**Proteins in the plasma membrane fraction of human HBMEC/ciβ brain endothelial cells (rows 1–335 of 2348)**

HBMEC/ciβ is a conditionally immortalized human brain microvascular endothelial cell line used as a blood-brain barrier model. The plasma membrane was enriched from these cells to profile cell-surface proteins.

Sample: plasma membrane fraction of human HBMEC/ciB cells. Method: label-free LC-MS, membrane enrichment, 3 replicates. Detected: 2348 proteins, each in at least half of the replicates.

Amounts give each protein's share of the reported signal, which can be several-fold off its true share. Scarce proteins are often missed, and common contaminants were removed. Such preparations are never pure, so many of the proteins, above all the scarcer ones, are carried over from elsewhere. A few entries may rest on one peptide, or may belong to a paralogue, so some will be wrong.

- ANXA2; 93000 ppm
- AHNAK; 28000 ppm
- ANXA1; 15000 ppm
- ATP5F1A; 13000 ppm
- MCAM; 12000 ppm
- HSPD1; 12000 ppm
- ATP5F1B; 11000 ppm
- ANXA5; 11000 ppm
- PECAM1; 10000 ppm
- ICAM1; 10000 ppm
- EEF1A1; 9100 ppm
- VIM; 8600 ppm
- CLTC; 7600 ppm
- ANXA6; 7200 ppm
- ITGB1; 7100 ppm
- PDIA3; 6900 ppm
- GAPDH; 6800 ppm
- PKM; 6800 ppm
- S100A10; 6600 ppm
- ATP1A1; 6500 ppm
- CD59; 6500 ppm
- MYO1C; 6400 ppm
- MDH2; 6300 ppm
- HSPA5; 6200 ppm
- RAB7A; 5900 ppm
- VDAC1; 5900 ppm
- SPTAN1; 5800 ppm
- MYOF; 5800 ppm
- VDAC2; 5800 ppm
- MYH9; 5700 ppm
- HSPA9; 5600 ppm
- ALDOA; 5600 ppm
- CALM3; 5500 ppm
- HSP90B1; 5300 ppm
- ITGA5; 5300 ppm
- CANX; 5200 ppm
- FLNB; 5100 ppm
- PSAP; 5000 ppm
- GNAI2; 4600 ppm
- FLNA; 4500 ppm
- ANPEP; 4500 ppm
- VCP; 4300 ppm
- ENG; 4200 ppm
- MSN; 4200 ppm
- RPN1; 4100 ppm
- CALR; 4100 ppm
- ENO1; 4100 ppm
- HSPE1; 4000 ppm
- SPTBN1; 4000 ppm
- P4HB; 3700 ppm
- CAV1; 3700 ppm
- CD9; 3600 ppm
- EEF2; 3600 ppm
- ACTN4; 3500 ppm
- HSPA8; 3500 ppm
- IQGAP1; 3400 ppm
- LGALS1; 3400 ppm
- DYSF; 3400 ppm
- PDIA6; 3400 ppm
- CTNND1; 3100 ppm
- CTNNA1; 3100 ppm
- RTN4; 3000 ppm
- TUFM; 3000 ppm
- SLC25A3; 2900 ppm
- VAT1; 2900 ppm
- PPIA; 2800 ppm
- BSG; 2800 ppm
- B2M; 2800 ppm
- HADHA; 2800 ppm
- TXNDC5; 2800 ppm
- GANAB; 2800 ppm
- CKAP4; 2700 ppm
- PHB2; 2700 ppm
- LAMP1; 2600 ppm
- ESYT1; 2600 ppm
- PPIB; 2500 ppm
- NT5E; 2500 ppm
- PHB1; 2500 ppm
- RPS27A; 2400 ppm
- PRDX1; 2400 ppm
- SLC25A5; 2400 ppm
- PRDX3; 2400 ppm
- LDHA; 2400 ppm
- HSP90AB1; 2400 ppm
- CFL1; 2400 ppm
- GLUD1; 2400 ppm
- CS; 2400 ppm
- PFN1; 2200 ppm
- PLXND1; 2200 ppm
- FLOT1; 2200 ppm
- FLOT2; 2200 ppm
- HSPB1; 2200 ppm
- HADHB; 2100 ppm
- TUBB; 2100 ppm
- MYO1B; 2100 ppm
- GOT2; 2100 ppm
- AP2A1; 2000 ppm
- LRPPRC; 2000 ppm
- RPN2; 2000 ppm
- IMMT; 2000 ppm
- CAVIN1; 2000 ppm
- LRRC59; 1900 ppm
- GNB1; 1900 ppm
- SCARB2; 1900 ppm
- S100A11; 1900 ppm
- MARCKS; 1900 ppm
- CDC42; 1900 ppm
- GNB2; 1900 ppm
- STOM; 1900 ppm
- HLA-A; 1900 ppm
- PLEC; 1900 ppm
- ITGA2; 1900 ppm
- HK1; 1800 ppm
- ACTB; 1800 ppm
- ATP1B3; 1800 ppm
- ATP5F1C; 1800 ppm
- ATP2A2; 1700 ppm
- CTSD; 1700 ppm
- IGF2R; 1700 ppm
- TLN1; 1700 ppm
- GNG12; 1700 ppm
- ICAM2; 1700 ppm
- YWHAZ; 1700 ppm
- C1QBP; 1600 ppm
- ITGAV; 1600 ppm
- TGM2; 1600 ppm
- EPHA2; 1600 ppm
- NSF; 1600 ppm
- VDAC3; 1600 ppm
- IFITM3; 1500 ppm
- RAB2A; 1500 ppm
- ANXA11; 1500 ppm
- DDOST; 1500 ppm
- ATP5PO; 1400 ppm
- SSBP1; 1400 ppm
- CD44; 1400 ppm
- TPI1; 1400 ppm
- CYB5R3; 1400 ppm
- CTNNB1; 1400 ppm
- PDIA4; 1400 ppm
- RALA; 1400 ppm
- RPLP2; 1300 ppm
- DBN1; 1300 ppm
- RCN1; 1300 ppm
- TFRC; 1300 ppm
- SHMT2; 1300 ppm
- RPLP0; 1300 ppm
- HSD17B4; 1300 ppm
- ACTG1; 1300 ppm
- RPL4; 1300 ppm
- SLC25A24; 1200 ppm
- LDHB; 1200 ppm
- SERPINH1; 1200 ppm
- S100A6; 1200 ppm
- ACADVL; 1200 ppm
- RAC1; 1200 ppm
- EHD2; 1200 ppm
- CD109; 1200 ppm
- RPL7; 1200 ppm
- ATL3; 1200 ppm
- SLC3A2; 1200 ppm
- COX5A; 1100 ppm
- DYNC1H1; 1100 ppm
- YWHAE; 1100 ppm
- ALDH2; 1100 ppm
- MME; 1100 ppm
- HSD17B12; 1100 ppm
- FLNC; 1100 ppm
- CPNE3; 1100 ppm
- MX1; 1000 ppm
- RPL6; 1000 ppm
- CTSB; 1000 ppm
- UTRN; 1000 ppm
- HEXB; 1000 ppm
- PGK1; 1000 ppm
- PITRM1; 1000 ppm
- EIF5A; 1000 ppm
- ATP5PB; 1000 ppm
- NAPA; 990 ppm
- GNAS; 990 ppm
- ACTN1; 970 ppm
- SDCBP; 970 ppm
- UQCRC1; 970 ppm
- RPSA; 960 ppm
- DNAJC13; 960 ppm
- CALU; 960 ppm
- HSP90AA1; 960 ppm
- ITGA6; 950 ppm
- GLG1; 950 ppm
- RPL7A; 940 ppm
- PRKCSH; 940 ppm
- COX4I1; 930 ppm
- MTCH2; 930 ppm
- SND1; 930 ppm
- ECI2; 930 ppm
- CCT4; 930 ppm
- ALCAM; 920 ppm
- RPL12; 910 ppm
- ATP5PD; 910 ppm
- MYL6; 910 ppm
- GNA11; 890 ppm
- CD81; 890 ppm
- SLC16A1; 880 ppm
- NCL; 880 ppm
- ACAT1; 870 ppm
- EPB41L3; 870 ppm
- RAP2B; 870 ppm
- RPS3; 870 ppm
- GBA1; 860 ppm
- HSD17B10; 860 ppm
- SFXN3; 850 ppm
- CCT3; 850 ppm
- ACO2; 850 ppm
- SQOR; 850 ppm
- TAGLN2; 840 ppm
- ECHS1; 840 ppm
- CORO1C; 830 ppm
- NPM1; 830 ppm
- NRAS; 830 ppm
- RACK1; 830 ppm
- CCT2; 830 ppm
- HSPA1B; 820 ppm
- ALDH18A1; 820 ppm
- WDR1; 820 ppm
- MYO1D; 810 ppm
- RPS8; 810 ppm
- CCT8; 810 ppm
- DLST; 800 ppm
- RRAS; 800 ppm
- MVP; 800 ppm
- SOD2; 790 ppm
- JUP; 790 ppm
- PRKDC; 780 ppm
- SLC25A11; 780 ppm
- MGST3; 770 ppm
- ANXA7; 770 ppm
- SLC25A6; 770 ppm
- H1-2; 770 ppm
- CD99; 770 ppm
- LONP1; 760 ppm
- ABCC1; 760 ppm
- FH; 750 ppm
- EEF1G; 750 ppm
- HYOU1; 750 ppm
- ATP6V0D1; 740 ppm
- IDH2; 740 ppm
- RPLP1; 740 ppm
- ATAD3A; 730 ppm
- SEC61A1; 730 ppm
- ETFB; 730 ppm
- RPL30; 730 ppm
- SLC1A5; 730 ppm
- OPA1; 720 ppm
- H1-5; 720 ppm
- SLC16A3; 720 ppm
- ETFA; 710 ppm
- GLS; 710 ppm
- TMEM109; 710 ppm
- ACLY; 700 ppm
- TCP1; 700 ppm
- OCIAD2; 700 ppm
- UBA1; 690 ppm
- RPL13A; 690 ppm
- TKT; 690 ppm
- TPP1; 690 ppm
- ITGA3; 680 ppm
- RPL14; 680 ppm
- NPC1; 680 ppm
- F11R; 680 ppm
- TPM3; 680 ppm
- ANXA4; 670 ppm
- DLD; 670 ppm
- NOMO3; 670 ppm
- SCP2; 670 ppm
- SNAP23; 670 ppm
- PLP2; 660 ppm
- RAB5C; 660 ppm
- BST2; 660 ppm
- PRXL2A; 660 ppm
- PA2G4; 650 ppm
- CD47; 650 ppm
- GDI2; 640 ppm
- CAP1; 640 ppm
- BASP1; 640 ppm
- RPS18; 640 ppm
- RPL8; 640 ppm
- SLC25A13; 640 ppm
- SNTB2; 630 ppm
- STXBP3; 630 ppm
- YWHAG; 630 ppm
- ANXA3; 620 ppm
- ECE1; 620 ppm
- LETM1; 620 ppm
- UQCRC2; 620 ppm
- FERMT3; 620 ppm
- RPL27; 620 ppm
- RPL15; 610 ppm
- MOGS; 610 ppm
- FN1; 610 ppm
- STOML2; 600 ppm
- CAPZB; 600 ppm
- LNPEP; 600 ppm
- PLOD2; 600 ppm
- CCT5; 590 ppm
- EHD1; 590 ppm
- CYB5B; 590 ppm
- NCEH1; 590 ppm
- AP2B1; 590 ppm
- RPL9; 590 ppm
- PLS3; 580 ppm
- AKAP12; 580 ppm
- RPS16; 580 ppm
- CD151; 580 ppm
- OAT; 580 ppm
- RPL13; 570 ppm
- HNRNPK; 570 ppm
- IARS2; 570 ppm
- CAVIN2; 560 ppm
- GPD2; 560 ppm
- CDH5; 560 ppm
- TOMM40; 560 ppm
- CCT6A; 560 ppm
- ACTR3; 560 ppm
- ATP5F1D; 550 ppm
- ATP6V1B2; 550 ppm
- ATP6V1A; 550 ppm
- NDUFS3; 550 ppm
- THBS1; 550 ppm
- PRDX5; 550 ppm
- RPL27A; 550 ppm
- AGPS; 540 ppm
- MT-CO2; 540 ppm
- FSCN1; 540 ppm
- SDHA; 530 ppm
- ERP29; 530 ppm

Endothelial surface proteins MCAM, PECAM1, ICAM1, endoglin (ENG) and caveolin-1 rank high, together with annexins, ATP1A1 and CD59. Mitochondrial and ER proteins are still abundant, so the preparation is an enrichment rather than a pure plasma membrane.